## Homo sapiens NIT1 – Deaminated glutathione amidase (entries 1 to 271 of 814)

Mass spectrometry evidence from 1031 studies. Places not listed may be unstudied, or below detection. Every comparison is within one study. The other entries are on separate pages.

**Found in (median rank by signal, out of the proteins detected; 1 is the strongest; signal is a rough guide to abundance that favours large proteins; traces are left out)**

jejunal mucosa [#230 of 6400 (1 study)]
jejunal enterocytes [#300 of 6200 (1 study)]
jejunal enteroids [#400 of 6700 (1 study)]
choroid plexus organoids [#620 of 6300 (1 study)]
femoral artery [#570 of 3600 (1 study)]
medulloblastoma tumor [#870 of 8300 (1 study)]
exocrine pancreas [#800 of 5800 (2 studies, 670 to 930)]
NCI-H2030 cells [#820 of 5600 (2 studies, 450 to 1200)]
cultured adipocytes [#880 of 6000 (1 study)]
primary hepatocytes [#810 of 4900 (3 studies, 680 to 930)]
kidney tubules [#820 of 5000 (1 study)]
occipital artery [#810 of 4200 (1 study)]
OV81.2 cells [#1100 of 7200 (1 study)]
temporal artery [#830 of 4200 (1 study)]
pancreatic islets [#900 of 4700 (3 studies, 840 to 1500)]
lung airway cells [#510 of 1500 (1 study)]
medulloblastoma [#1200 of 7700 (2 studies, 840 to 1500)]
sperm [#770 of 3300 (8 studies, middle half 670 to 870)]
skin tumor [#1100 of 6500 (1 study)]
colon goblet cells [#1100 of 6800 (1 study)]
hepatocytes [#840 of 3500 (7 studies, 610 to 1000)]
adrenal medulla [#700 of 2400 (1 study)]
differentiated neurons [#810 of 3200 (1 study)]
AML cells [#1100 of 6000 (3 studies, 730 to 1800)]
pancreas [#990 of 4500 (5 studies, 610 to 1100)]
blood [#880 of 3400 (1 study)]
JeKo-1 cells [#1100 of 5500 (1 study)]
articular chondrocytes [#1300 of 7200 (1 study)]
liver [#1000 of 4700 (20 studies, middle half 860 to 1700)]
adrenal gland [#1200 of 6300 (3 studies, 1200 to 1500)]
bone marrow mesenchymal progenitor cells [#910 of 3500 (1 study)]
intestinal organoid monolayers (Homo sapiens with microbial community) [#1200 of 6300 (1 study)]
germinal vesicle oocytes [#1200 of 6000 (1 study)]
thoracic aorta [#1300 of 6800 (1 study)]
hTERT RPE-1 cells [#1300 of 7100 (3 studies, 910 to 4500)]
chronic lymphocytic leukemia cells [#990 of 3800 (3 studies, 790 to 1300)]
mobilized peripheral blood CD34+ cells [#1500 of 8300 (1 study)]
adipocytes [#1000 of 3700 (2 studies, 870 to 1100)]
RERF-LC-KJ cells [#940 of 3300 (1 study)]
cerebral cortex [#1200 of 5500 (5 studies, 1100 to 2100)]
glomeruli [#1100 of 4000 (2 studies, 1000 to 1100)]
retina [#1100 of 4100 (2 studies, 610 to 1500)]
patient-derived tumoroids [#1400 of 6600 (1 study)]
prostate [#1200 of 4700 (2 studies, 1000 to 1400)]
left atrium [#1300 of 5300 (1 study)]
skeletal muscle fibers [#830 of 2300 (2 studies, 810 to 850)]
melanoma [#1500 of 7300 (3 studies, 1000 to 1800)]
epithelial cells [#930 of 2900 (1 study)]
microglia [#1500 of 7200 (1 study)]
HEK293T cells (Homo sapiens with Severe acute respiratory syndrome coronavirus 2) [#1300 of 5200 (1 study)]
motor cortex [#990 of 3000 (1 study)]
kidney cortex [#1200 of 4600 (2 studies, 800 to 1700)]
red blood cells [#520 of 840 (3 studies, 380 to 530)]
head and neck squamous cell carcinoma tumor [#1700 of 9200 (1 study)]
leukemic stem/progenitor cells [#1600 of 7800 (1 study)]
lentoid bodies [#1700 of 8700 (1 study)]
ileum [#1100 of 3500 (1 study)]
endothelial colony forming cells [#1700 of 8300 (1 study)]
kidney [#1000 of 3100 (8 studies, middle half 800 to 1200)]
synovial fibroblasts [#1400 of 6000 (1 study)]
thyroid gland [#1200 of 4100 (2 studies, 1100 to 1300)]
left ventricle [#1300 of 5000 (5 studies, 1000 to 2700)]
BT-474 cells [#1500 of 6100 (3 studies, 1200 to 3100)]
tear fluid [#1000 of 3000 (5 studies, 870 to 1400)]
iPSC-derived dopaminergic neurons [#1800 of 8800 (1 study)]
naive T cells [#1400 of 5400 (1 study)]
AGS cells [#1400 of 5300 (3 studies, 1300 to 1500)]
2-cell embryo [#1500 of 6100 (1 study)]
medulla oblongata [#1000 of 2900 (1 study)]
right atrium [#1400 of 5200 (2 studies, 1200 to 1600)]
iPSC-derived microglia [#1600 of 6500 (3 studies, 1500 to 3500)]
peripheral blood mononuclear cells [#1500 of 5900 (5 studies, 1200 to 3900)]
memory T cells [#1500 of 5500 (1 study)]
macrophages [#1200 of 3600 (2 studies, 850 to 1500)]
aortic valve [#1200 of 3800 (1 study)]
Caco-2 cells [#1400 of 5200 (5 studies, 900 to 3300)]
H441 cells [#1800 of 7700 (2 studies, 1600 to 1900)]
frontal cortex [#1300 of 3900 (4 studies, 1100 to 1800)]
Merkel cell carcinoma xenograft tumor (Homo sapiens with Mus musculus) [#2100 of 11000 (1 study)]
skin mast cells [#1100 of 2900 (1 study)]
NCI-H23 cells [#1600 of 6100 (2 studies, 1300 to 1800)]
ventricular zone [#1000 of 2600 (1 study)]
AML blasts [#1600 of 5800 (2 studies, 1100 to 2000)]
trophoblast stem cells [#1500 of 5200 (2 studies, 1100 to 1800)]
circulating osteoprogenitor cells [#1100 of 2900 (1 study)]
lens [#650 of 980 (1 study)]
iPSC-derived neurons [#1700 of 6800 (6 studies, 1100 to 3000)]
nasal epithelium ALI culture [#1400 of 4300 (1 study)]
Capan-2 cells [#1200 of 3600 (2 studies, 1200 to 1300)]
interventricular septum [#1500 of 5400 (1 study)]
hESC-derived organoids [#1800 of 7200 (1 study)]
stratum corneum [#1200 of 3500 (1 study)]
semen [#890 of 1800 (1 study)]
cardiac organoids [#1500 of 5200 (2 studies, 1300 to 1700)]
exocrine pancreas parenchyma [#1000 of 2500 (1 study)]
TT cells [#1900 of 8100 (1 study)]
pluripotent stem cell-derived neurons [#1400 of 4100 (1 study)]
SCC13 cells [#1400 of 4400 (1 study)]
heart left ventricle [#1400 of 4300 (4 studies, 890 to 1500)]
nasal epithelium ALI culture (Homo sapiens with Severe acute respiratory syndrome coronavirus 2) [#1400 of 4300 (1 study)]
trophectoderm-like cells [#2000 of 8600 (1 study)]
hepatocyte spheroids [#1200 of 3200 (3 studies, 930 to 1300)]
skull bone marrow [#1400 of 4300 (1 study)]
pancreatic stroma [#1600 of 5300 (1 study)]
meningioma [#990 of 2100 (1 study)]
stem cell-derived cardiomyocyte aggregates [#1400 of 4000 (1 study)]
telencephalic organoids [#1700 of 5900 (1 study)]
brainstem [#1400 of 4000 (1 study)]
cartilage chondrocytes [#1200 of 3100 (1 study)]
blastocyst [#1600 of 5800 (1 study)]
iPSC-derived cardiomyocytes [#1700 of 6100 (6 studies, 1300 to 2700)]
SW1463 cells [#2000 of 8600 (1 study)]
adipose tissue mast cells [#1200 of 3000 (1 study)]
thrombus [#920 of 1800 (2 studies, 630 to 1200)]
liver metastasis [#1800 of 7000 (1 study)]
reticulocytes [#750 of 1200 (1 study)]
dermal interstitial fluid [#790 of 1300 (1 study)]
substantia nigra [#1600 of 5000 (2 studies, 1200 to 1900)]
DU145 cells [#1700 of 6200 (2 studies, 1300 to 2200)]
RPMI-8226 cells [#1700 of 6200 (2 studies, 1300 to 2200)]
brain organoids (Homo sapiens with Oropouche virus) [#1600 of 5200 (1 study)]
iPSC-derived astrocytes [#1800 of 6900 (3 studies, 1800 to 2900)]
cultured cancer cells [#2000 of 8300 (1 study)]
white matter [#1300 of 3600 (3 studies, 1000 to 2300)]
neuroepithelial stem cells [#1300 of 3200 (1 study)]
limbal epithelial stem cells [#1400 of 4100 (1 study)]
SK-MEL-2 cells [#1800 of 6600 (1 study)]
MD55A3 cells [#2000 of 7700 (1 study)]
iPSC-derived midbrain progenitor cells [#1900 of 6700 (1 study)]
cortical plate [#1200 of 2600 (1 study)]
colon organoids [#2000 of 7500 (1 study)]
myocardium [#1200 of 2800 (1 study)]
induced neurons [#1800 of 5900 (5 studies, 1500 to 2400)]
lung adenocarcinoma cells [#1900 of 7100 (2 studies, 1100 to 2800)]
placenta barrier model [#1900 of 7000 (1 study)]
iPSC-derived midbrain dopaminergic neurons [#1900 of 6800 (2 studies, 950 to 2800)]
cardiac fibroblasts [#1400 of 3900 (1 study)]
rectal cancer [#1500 of 4000 (1 study)]
HFF-1 cells [#1900 of 6500 (2 studies, 1600 to 2100)]
AsPC-1 cells [#1500 of 4000 (3 studies, 1300 to 3300)]
OECM-1 cells [#1900 of 6700 (1 study)]
temporal lobe [#1400 of 3800 (1 study)]
breast [#1800 of 5900 (3 studies, 1600 to 2100)]
intestine [#1200 of 2600 (1 study)]
iPSC-derived astrocytes (Homo sapiens with JC polyomavirus) [#2000 of 7600 (1 study)]
induced hepatocytes [#1800 of 5900 (1 study)]
esophagus [#1800 of 5900 (2 studies, 1200 to 2400)]
colon [#1600 of 4400 (7 studies, 1100 to 2200)]
LP-1 cells [#2100 of 8100 (1 study)]
blood neutrophils [#1500 of 4000 (7 studies, 540 to 1900)]
right ventricle myocardium [#1200 of 2600 (1 study)]
T47D cells [#1500 of 4200 (6 studies, 1000 to 2400)]
liver spheroids [#1400 of 3600 (2 studies, 930 to 1900)]
entorhinal cortex [#1600 of 4800 (1 study)]
SaOS-2 cells [#1700 of 5400 (2 studies, 1700 to 1800)]
kidney tubular epithelial cells [#2300 of 9200 (1 study)]
JHOC-5 cells [#2000 of 6900 (2 studies, 910 to 3000)]
prostate cancer organoids [#2000 of 7100 (1 study)]
dentate gyrus [#1700 of 4900 (1 study)]
lung endothelial cells [#2200 of 8500 (1 study)]
amygdala [#990 of 1700 (1 study)]
skin organoid epidermis [#2000 of 7100 (1 study)]
perirhinal cortex [#1700 of 4900 (1 study)]
pericytes [#1900 of 6500 (1 study)]
colon submucosa/wall [#1300 of 3000 (1 study)]
iPSC-derived myoblasts [#1800 of 5700 (1 study)]
cervical squamous cell carcinoma cells [#1900 of 6300 (1 study)]
oocytes [#1100 of 1900 (1 study)]
left ventricle myocardium [#1300 of 2700 (2 studies, 1200 to 1400)]
temporal cortex [#1700 of 4800 (2 studies, 1600 to 1800)]
bile [#1100 of 2000 (2 studies)]
NB1 cells [#2300 of 8300 (2 studies, 1900 to 2600)]
OPM-2 cells [#2200 of 8100 (1 study)]
pancreatic tumor [#1800 of 5100 (4 studies, 1500 to 3000)]
dermal fibroblasts [#1900 of 5700 (6 studies, 1400 to 2700)]
lung [#1700 of 4700 (7 studies, 1500 to 2400)]
iPSC-derived cardiac cells [#2100 of 6800 (1 study)]
imBMEP-A cells [#1500 of 3500 (1 study)]
visceral adipose tissue [#1200 of 2300 (3 studies, 620 to 1600)]
enteroids [#2000 of 6300 (1 study)]
brainstem organoids [#1400 of 3000 (1 study)]
subcutaneous adipose tissue [#1400 of 3100 (4 studies, 710 to 2100)]
cortical organoids [#1800 of 4900 (4 studies, 1400 to 2500)]
kidney endothelial cells [#2300 of 8500 (1 study)]
pancreatic duct-like organoids [#1800 of 5200 (2 studies, 1600 to 2000)]
colorectal cancer organoid cells [#1700 of 4700 (2 studies, 1200 to 2300)]
ABC-1 cells [#1500 of 3300 (1 study)]
olfactory bulb [#1400 of 3000 (2 studies, 1300 to 1500)]
MO3.13 cells [#1200 of 2400 (2 studies, 990 to 1500)]
right atrial appendage [#1600 of 3900 (1 study)]
U-87 MG cells [#2200 of 7400 (3 studies, 1600 to 3900)]
epidermis [#1200 of 2300 (3 studies, 940 to 1400)]
iris [#1300 of 2800 (1 study)]
Huh1 cells [#1900 of 5900 (2 studies, 1900 to 2000)]
platelets [#1500 of 3500 (5 studies, 800 to 1800)]
A2780 cells [#2000 of 6100 (4 studies, 1000 to 2300)]
CD4+ T cells [#2200 of 7700 (3 studies, 1900 to 4700)]
premotor cortex [#1600 of 3700 (1 study)]
iPSC-derived macrophages [#1700 of 4500 (4 studies, 790 to 3100)]
peripheral blood leukocytes [#1600 of 4100 (1 study)]
breast tumor [#1600 of 4100 (7 studies, 900 to 1700)]
monocyte-derived macrophages [#2000 of 5700 (6 studies, 1600 to 3000)]
epidermis of skin equivalent [#1600 of 3700 (1 study)]
heart [#1700 of 4300 (2 studies, 1400 to 2000)]
colon mucosa [#1600 of 3700 (4 studies, 1200 to 2000)]
bone marrow mesenchymal stromal cells [#1800 of 4800 (2 studies, 1700 to 1900)]
ovarian tumor [#2200 of 7300 (3 studies, 1400 to 2300)]
hippocampal graft (Homo sapiens with Mus musculus) [#2300 of 7600 (1 study)]
QBI-293 cells [#2200 of 7000 (1 study)]
HCCLM3 cells [#2000 of 5800 (1 study)]
diffuse intrinsic pontine glioma cells [#1500 of 3300 (1 study)]
terminal ileum [#1000 of 1500 (1 study)]
glioblastoma stem cells [#1500 of 3400 (1 study)]
blood platelets [#1100 of 1900 (2 studies, 1000 to 1200)]
Jurkat cells [#2100 of 6300 (16 studies, middle half 1600 to 2700)]
LS1034 cells [#2300 of 7900 (1 study)]
brain [#1800 of 4700 (5 studies, 1500 to 2100)]
neutrophils [#1500 of 3100 (4 studies, 970 to 1800)]
NCI-H838 cells [#1500 of 3100 (1 study)]
thyroid [#1200 of 1900 (2 studies, 1000 to 1300)]
NBL-S cells [#1600 of 3900 (1 study)]
induced regulatory T cells [#1600 of 3500 (1 study)]
skeletal muscle [#1400 of 2700 (9 studies, middle half 1300 to 1600)]
SCaBER cells [#1900 of 5400 (1 study)]
craniopharyngioma [#1600 of 3600 (1 study)]
internal thoracic artery endothelial cells [#1500 of 3000 (1 study)]
MCF10A cells [#2200 of 6800 (6 studies, 1900 to 3800)]
glomerulus [#1100 of 1900 (3 studies, 1100 to 1300)]
CD34+ hematopoietic stem/progenitor cells [#2200 of 7000 (1 study)]
prefrontal cortex [#1900 of 5100 (2 studies, 740 to 3000)]
IMR-90 cells [#2300 of 7500 (1 study)]
double-positive cells [#2000 of 5800 (1 study)]
MRC-5 cells [#2000 of 5900 (1 study)]
transplanted colon organoids [#1800 of 4700 (1 study)]
pancreatic stellate cells [#1700 of 4200 (1 study)]
Purkinje cells [#1600 of 3400 (1 study)]
coronary artery endothelial cells [#1700 of 3900 (4 studies, 1200 to 2700)]
neural progenitor cells [#2200 of 6500 (4 studies, 1400 to 2300)]
testis [#2000 of 5700 (1 study)]
PEO1 cells [#2100 of 6300 (1 study)]
liver endothelial cells [#2500 of 8400 (1 study)]
organotypic epidermis [#2200 of 6700 (1 study)]
teratoma [#1600 of 3400 (1 study)]
HepaRG cells [#1300 of 2200 (3 studies, 1000 to 1300)]
type 1 skeletal muscle fibers [#1200 of 1900 (1 study)]
cerebral organoids [#2100 of 5700 (8 studies, middle half 1500 to 2400)]
carotid atherosclerotic plaque [#1800 of 4400 (1 study)]
HPAF-II cells [#1400 of 2700 (3 studies, 1000 to 1700)]
N/TERT keratinocytes [#1900 of 4700 (1 study)]
vertebra bone marrow [#2000 of 5400 (1 study)]
A549 cells (Homo sapiens with Influenza A virus) [#2300 of 7100 (4 studies, 1400 to 4300)]
hippocampus [#1800 of 4200 (3 studies, 1200 to 2000)]
LNCaP cells [#2200 of 6400 (4 studies, 1600 to 3200)]
pancreatic tumor epithelium [#1600 of 3200 (1 study)]
intestinal epithelial cell monolayers [#2100 of 5500 (1 study)]
SH-SY5Y cells [#2400 of 7500 (13 studies, middle half 2300 to 3100)]
colorectal tumor [#2000 of 5100 (4 studies, 1500 to 3700)]
A549 cells (Homo sapiens with Influenza B virus) [#2000 of 5300 (1 study)]
glioblastoma cells [#2300 of 6800 (4 studies, 940 to 3000)]
pancreatic tumor stroma [#1200 of 1900 (1 study)]
B cells [#1800 of 4400 (2 studies, 1400 to 2300)]
cardiac endothelial cells [#2600 of 8400 (1 study)]
skull [#1800 of 4200 (2 studies, 1400 to 2300)]
CA1 region of hippocampus [#2000 of 5300 (1 study)]
THP-1 cells (Homo sapiens with Mycobacterium marinum) [#1500 of 3100 (1 study)]
brain endothelial cells [#2600 of 8500 (1 study)]
seminal vesicle [#1200 of 1800 (1 study)]
olfactory mucosa [#1600 of 3300 (1 study)]
H4 neuroglioma cells [#1700 of 3500 (1 study)]
Calu-3 cells (Homo sapiens with Severe acute respiratory syndrome coronavirus 2) [#2400 of 7400 (4 studies, 1500 to 3800)]
neurons [#2100 of 5800 (1 study)]